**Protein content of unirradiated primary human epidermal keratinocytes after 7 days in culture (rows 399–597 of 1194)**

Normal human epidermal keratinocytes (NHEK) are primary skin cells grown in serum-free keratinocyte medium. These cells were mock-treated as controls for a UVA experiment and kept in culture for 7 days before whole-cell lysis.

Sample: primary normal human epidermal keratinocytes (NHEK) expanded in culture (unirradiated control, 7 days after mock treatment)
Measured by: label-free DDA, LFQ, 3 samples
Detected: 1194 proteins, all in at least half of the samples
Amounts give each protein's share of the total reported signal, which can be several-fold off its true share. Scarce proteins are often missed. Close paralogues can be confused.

gene_name	accession	abundance (%)	detected_in
PGM1	P36871	0.023	3/3
TGM2	P21980	0.023	3/3
RANBP1	P43487	0.023	3/3
RPLP0/RPLP0P6	P05388	0.023	3/3
CASP14	P31944	0.023	3/3
NIT2	Q9NQR4	0.022	3/3
VASP	P50552	0.022	3/3
PSME1	Q06323	0.022	3/3
SH3BGRL	O75368	0.022	3/3
ECHS1	P30084	0.022	3/3
HNRNPH1	P31943	0.022	3/3
PDXK	O00764	0.022	3/3
PFKP	Q01813	0.022	3/3
ALDH9A1	P49189	0.022	3/3
ITGB4	P16144	0.022	3/3
TUBB3	Q13509	0.022	3/3
TLN1	Q9Y490	0.022	3/3
VPS35	Q96QK1	0.022	3/3
RAB6A/RAB6B	P20340	0.022	3/3
RAB14	P61106	0.022	3/3
RPL35	P42766	0.022	3/3
TECR	Q9NZ01	0.022	3/3
GNAI2	P04899	0.022	3/3
NEDD8	Q15843	0.022	3/3
PPP1CB/PPP1CC	P62140	0.022	3/3
ATIC	P31939	0.022	3/3
RPL24	P83731	0.022	3/3
SCP2	P22307	0.022	3/3
PSMB7	Q99436	0.022	2/3
SPTAN1	Q13813	0.021	3/3
TBCA	O75347	0.021	3/3
ARPC5	O15511	0.021	3/3
CKB	P12277	0.021	3/3
RPS3	P23396	0.021	3/3
NIBAN2	Q96TA1	0.021	3/3
RPS23	P62266	0.021	3/3
ITGB1	P05556	0.021	3/3
PABPC1	P11940	0.021	3/3
ANXA7	P20073	0.021	3/3
RPS5	P46782	0.021	3/3
ATP6V1A	P38606	0.021	3/3
GDI1	P31150	0.021	3/3
UPP1	Q16831	0.021	3/3
ATP5PF	P18859	0.021	3/3
EIF3L	Q9Y262	0.021	3/3
ACSL3	O95573	0.021	3/3
RPS14	P62263	0.021	3/3
S100A4	P26447	0.021	2/3
LYPLA1	O75608	0.02	3/3
MYO1B	O43795	0.02	3/3
KRT10	P13645	0.02	3/3
CTNNA1	P35221	0.02	3/3
RAB7A	P51149	0.02	3/3
SSBP1	Q04837	0.02	3/3
ARL6IP5	O75915	0.02	3/3
STIP1	P31948	0.02	3/3
CMPK1	P30085	0.02	3/3
EIF4G1	Q04637	0.02	3/3
RPS28	P62857	0.02	3/3
TNKS1BP1	Q9C0C2	0.02	3/3
PKP1	Q13835	0.02	3/3
MYOF	Q9NZM1	0.02	3/3
RPS18	P62269	0.02	3/3
HNRNPA3	P51991	0.019	3/3
CPNE3	O75131	0.019	3/3
NUTF2	P61970	0.019	3/3
HNRNPC	P07910	0.019	3/3
RPL30	P62888	0.019	3/3
ME1	P48163	0.019	3/3
SFXN1	Q9H9B4	0.019	3/3
HLA-A	P04439	0.019	3/3
USP5	P45974	0.019	3/3
HNRNPM	P52272	0.019	3/3
ATP5PB	P24539	0.019	3/3
PSMD12	O00232	0.019	3/3
RPL17	P18621	0.019	3/3
DLD	P09622	0.019	3/3
ATP2A2	P16615	0.019	3/3
PPA2	Q9H2U2	0.019	3/3
NAMPT	P43490	0.019	3/3
ACAT2	Q9BWD1	0.019	3/3
CAPZA2	P47755	0.019	3/3
RPS16	P62249	0.018	3/3
PCMT1	P22061	0.018	3/3
MTAP	Q13126	0.018	3/3
COPE	O14579	0.018	3/3
LYPLA2	O95372	0.018	3/3
DDOST	P39656	0.018	3/3
ERH	P84090	0.018	3/3
BAG3	O95817	0.018	3/3
RPL34	P49207	0.018	3/3
SDHA	P31040	0.018	3/3
PGLS	O95336	0.018	3/3
RHOC	P08134	0.018	3/3
ZNF185	O15231	0.018	3/3
RNPEP	Q9H4A4	0.018	3/3
SEPTIN2	Q15019	0.018	3/3
CALU	O43852	0.018	3/3
TPP1	O14773	0.018	3/3
RAB1B/RAB1C	Q9H0U4	0.018	3/3
AK4	P27144	0.018	3/3
PSMD4	P55036	0.018	3/3
CORO1B	Q9BR76	0.017	3/3
PSMD1	Q99460	0.017	3/3
MARCKS	P29966	0.017	3/3
JPT2	Q9H910	0.017	3/3
RPS24	P62847	0.017	3/3
ETFB	P38117	0.017	3/3
PAFAH1B1	P43034	0.017	3/3
OTUB1	Q96FW1	0.017	3/3
KIF5B	P33176	0.017	3/3
RAD23B	P54727	0.017	3/3
DBN1	Q16643	0.017	3/3
RPS4X	P62701	0.017	3/3
PSMC5	P62195	0.017	3/3
OLA1	Q9NTK5	0.017	3/3
COL17A1	Q9UMD9	0.017	3/3
FKBP3	Q00688	0.017	3/3
GRHPR	Q9UBQ7	0.017	3/3
BSG	P35613	0.017	3/3
SERPINB3/SERPINB4	P29508	0.017	3/3
C1QBP	Q07021	0.017	3/3
HDGF	P51858	0.017	3/3
UBA6	A0AVT1	0.017	3/3
GSTK1	Q9Y2Q3	0.017	3/3
COMT	P21964	0.017	3/3
GLS	O94925	0.017	3/3
ARHGAP1	Q07960	0.017	3/3
DPP3	Q9NY33	0.017	3/3
TALDO1	P37837	0.016	3/3
RPS15A	P62244	0.016	2/3
CTNND1	O60716	0.016	3/3
TOM1L2	Q6ZVM7	0.016	3/3
COTL1	Q14019	0.016	3/3
SPTBN1	Q01082	0.016	3/3
PSMA3	P25788	0.016	3/3
AK1	P00568	0.016	3/3
EIF2S1	P05198	0.016	3/3
FHL2	Q14192	0.016	3/3
HLA-B	P01889	0.016	3/3
HSP90AB2P	Q58FF8	0.016	3/3
HSD17B12	Q53GQ0	0.016	3/3
PFKL	P17858	0.016	3/3
EIF4E	P06730	0.016	3/3
GPX1	P07203	0.016	3/3
SFXN3	Q9BWM7	0.016	3/3
TWF1	Q12792	0.015	3/3
PDLIM4	P50479	0.015	3/3
NAP1L1	P55209	0.015	3/3
FDPS	P14324	0.015	3/3
PTBP1	P26599	0.015	3/3
HNRNPF	P52597	0.015	3/3
CNDP2	Q96KP4	0.015	3/3
GNG12	Q9UBI6	0.015	3/3
BLVRA	P53004	0.015	3/3
LAP3	P28838	0.015	3/3
SCARB2	Q14108	0.015	3/3
GALE	Q14376	0.015	3/3
SEPTIN9	Q9UHD8	0.015	3/3
TMEM40	Q8WWA1	0.015	3/3
COPZ1	P61923	0.015	3/3
PSMC6	P62333	0.015	3/3
EIF2S3/EIF2S3B	P41091	0.015	3/3
ATP5F1C	P36542	0.015	3/3
SERPINB13	Q9UIV8	0.015	3/3
PDLIM7	Q9NR12	0.015	3/3
ATP5F1D	P30049	0.015	2/3
DARS1	P14868	0.015	3/3
RPL18A	Q02543	0.015	3/3
CDC37	Q16543	0.015	3/3
ARPC5L	Q9BPX5	0.015	3/3
RPL35A	P18077	0.015	3/3
NSFL1C	Q9UNZ2	0.015	3/3
ACAA1	P09110	0.015	3/3
PDCD6	O75340	0.015	3/3
ALOX15B	O15296	0.015	3/3
GSS	P48637	0.015	2/3
HSD17B10	Q99714	0.015	3/3
TYMP	P19971	0.014	3/3
RPL11	P62913	0.014	3/3
MACROH2A1	O75367	0.014	3/3
CSNK2B	P67870	0.014	3/3
CANX	P27824	0.014	3/3
ATOX1	O00244	0.014	3/3
RUVBL1	Q9Y265	0.014	3/3
PSMC4	P43686	0.014	3/3
SRI	P30626	0.014	3/3
EIF3A	Q14152	0.014	3/3
FBXO2	Q9UK22	0.014	3/3
SEPTIN11	Q9NVA2	0.014	3/3
ABHD14B	Q96IU4	0.014	3/3
AARS1	P49588	0.014	3/3
SERPINH1	P50454	0.014	3/3
ACADVL	P49748	0.014	3/3
PC	P11498	0.014	3/3
TAGLN	Q01995	0.014	3/3
EIF4A2	Q14240	0.014	2/3
TGFBI	Q15582	0.014	3/3
GANAB	Q14697	0.014	3/3